Schizosaccharomyces pombe thr1 (Homoserine kinase) [O43056]

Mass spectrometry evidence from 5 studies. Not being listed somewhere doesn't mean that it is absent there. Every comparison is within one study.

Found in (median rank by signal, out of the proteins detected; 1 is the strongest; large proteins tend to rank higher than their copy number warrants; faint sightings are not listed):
- cultured cells [no. 660 of 2400 (3 studies, 610 to 720)]

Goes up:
- culture medium of Schizosaccharomyces pombe cells grown in defined synthetic medium for 12 h; phosphate starvation for 12 h vs phosphate-replete medium: 7-fold (n=3)

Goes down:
- fission yeast p41-nmt1:slp1 cells grown in EMM; thiamine (5 h, slp1 repression) vs 0 h: 1.5-fold (n=4)
- fission yeast p41-nmt1:slp1 cells grown in EMM; thiamine (6 h, slp1 repression) vs 0 h: 1.9-fold (n=4)
- Schizosaccharomyces pombe whole-cell lysates; phosphate-free medium for 8 h vs before starvation: 1.5-fold
- Schizosaccharomyces pombe whole-cell lysates; phosphate-free medium for 12 h vs before starvation: 1.5-fold
- Schizosaccharomyces pombe whole-cell lysates; phosphate-free medium for 24 h vs before starvation: 1.6-fold